== Small molecules identified in green tea leaves by LC-MS/MS ==

Green tea is made from Camellia sinensis leaves that are heated soon after picking, which stops the oxidation of their catechins. Frozen leaf samples were extracted with ethanol and analysed by reverse-phase liquid chromatography with positive-mode tandem mass spectrometry. Compounds were named by matching fragment spectra to libraries.

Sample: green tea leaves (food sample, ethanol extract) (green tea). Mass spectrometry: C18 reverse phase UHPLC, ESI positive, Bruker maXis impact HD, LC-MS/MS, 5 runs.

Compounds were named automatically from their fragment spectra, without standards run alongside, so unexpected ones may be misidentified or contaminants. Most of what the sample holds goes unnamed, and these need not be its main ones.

- Theobromine	identified in 5 of 5 runs
- Tryptophan	identified in 4 of 5 runs
- 5'-Deoxy-5'-(methylsulfinyl)adenosine	identified in 3 of 5 runs
- Epigallocatechin	identified in 3 of 5 runs
- Phenylalanine	identified in 3 of 5 runs
- Tyrosine	identified in 3 of 5 runs

Epigallocatechin is one of the main tea catechins. Theobromine is a purine alkaloid that tea makes on the pathway to caffeine.